# Fam98a – Protein FAM98A, Rattus norvegicus [Q5FWT1]

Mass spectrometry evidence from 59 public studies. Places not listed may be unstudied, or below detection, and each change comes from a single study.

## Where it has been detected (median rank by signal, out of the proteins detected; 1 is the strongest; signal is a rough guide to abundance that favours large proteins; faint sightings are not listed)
  cerebellar white matter  no. 840 of 4900 (1 study)
  heart primordium  no. 1200 of 7200 (1 study)
  cerebellum molecular layer  no. 1000 of 5100 (1 study)
  INS-1E cells  no. 1600 of 10000 (1 study)
  primitive heart tube  no. 1400 of 7100 (1 study)
  astrocytes  no. 1100 of 3700 (1 study)
  spinal cord  no. 1400 of 5500 (4 studies, 1100 to 1800)
  PC12 cells  no. 1200 of 3600 (3 studies, 1100 to 1900)
  submandibular gland  no. 1500 of 4700 (1 study)
  cultured neuronal cells  no. 1700 of 6300 (1 study)
  atrial cardiomyocytes  no. 1500 of 4400 (1 study)
  bone marrow mesenchymal stromal cells  no. 2100 of 7300 (1 study)
  thymus  no. 1600 of 3800 (1 study)
  ovary  no. 1300 of 2400 (1 study)
  RCS cells  no. 1700 of 3400 (1 study)
  cardiomyocytes  no. 1800 of 4000 (3 studies, 1700 to 2500)
  INS-1 832/13 cells  no. 1700 of 3200 (1 study)
  frontal cortex  no. 2300 of 5800 (2 studies, 870 to 3700)
  brain  no. 2400 of 5700 (2 studies, 2000 to 2700)
  left atrium  no. 2400 of 5600 (1 study)
  testis  no. 1700 of 2900 (3 studies, 1400 to 2500)
  right ventricle  no. 2400 of 5300 (1 study)
  hippocampus  no. 2700 of 6800 (4 studies, 2100 to 3500)
  left ventricle  no. 2500 of 5400 (1 study)
  heart left ventricle  no. 2000 of 3400 (3 studies, 1200 to 2500)
  cardiac fibroblasts  no. 1800 of 2800 (1 study)
  oligodendrocyte precursor cells  no. 2000 of 3400 (1 study)
  heart  no. 2400 of 4500 (6 studies, 430 to 2700)
  skeletal muscle  no. 2100 of 3400 (1 study)
  right atrium  no. 2800 of 5700 (1 study)
  liver  no. 2200 of 3700 (7 studies, 1600 to 4100)
  neurointermediate lobe of pituitary  no. 3200 of 7400 (2 studies, 2400 to 3900)
  prostate  no. 2400 of 3900 (1 study)
  spermatids  no. 2600 of 4200 (1 study)
  trigeminal ganglion  no. 2800 of 4800 (1 study)
  NR8383 cells  no. 3200 of 6000 (1 study)
  INS-1 cells  no. 3000 of 5000 (1 study)
  kidney  no. 3500 of 6200 (4 studies, 1800 to 5100)
  spermatocytes  no. 3000 of 4300 (1 study)

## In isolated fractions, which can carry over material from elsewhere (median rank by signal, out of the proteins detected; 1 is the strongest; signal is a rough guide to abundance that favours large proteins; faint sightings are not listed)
  INS-1E cells, membranes  no. 830 of 9300 (1 study)
  INS-1E cells, nucleus  no. 1100 of 9300 (1 study)
  liver, microsomes  no. 830 of 5400 (1 study)
  INS-1E cells, cytoplasm  no. 2000 of 6800 (1 study)

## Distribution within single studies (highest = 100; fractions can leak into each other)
  fractions of INS-1E cells: nucleus 100, membranes 83, whole 42, cytoplasm 32

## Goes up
  3 days of differentiation vs undifferentiated myoblasts, in membrane-enriched fraction of rat L6 myoblast cell line differentiated into myotubes: 1.4-fold (n=3)
  7-day myotubes vs undifferentiated myoblasts, in membrane-enriched fraction of rat L6 myoblast cell line differentiated into myotubes: 1.4-fold (n=3)
  pregnancy (day 18 of gestation) vs non-pregnant, in liver of adult female Wistar rats: 1.6-fold (n=7)

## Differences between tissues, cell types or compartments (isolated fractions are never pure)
  defect callus with scaffold vs contralateral bone, diabetic rats, 21 days, in femoral bone tissue of rats: 1.3-fold lower (n=4)
  cytoplasm vs total lysate, in Rattus norvegicus INS-1E cells: 1.9-fold lower (n=3)
  membrane fraction vs total lysate, in Rattus norvegicus INS-1E cells: 1.6-fold higher (n=3)
  nucleus vs total lysate, in Rattus norvegicus INS-1E cells: 2.2-fold higher (n=3)
  leg muscle vs kidney, in Rattus norvegicus: 1.7-fold higher (n=4)
  testis vs kidney, in Rattus norvegicus: 1.6-fold higher (n=4)